Title: LOC107898324, Anther-specific protein LAT52 in Gossypium hirsutum [A0A1U8ITT5]

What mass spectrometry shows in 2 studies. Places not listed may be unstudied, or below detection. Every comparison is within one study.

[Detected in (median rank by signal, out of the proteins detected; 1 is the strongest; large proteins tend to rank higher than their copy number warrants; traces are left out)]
- mature pollen | rank 630 of 4400 (1 study)
- pollen | rank 350 of 810 (1 study)
- pollen, binucleate microspore stage | rank 1200 of 4500 (1 study)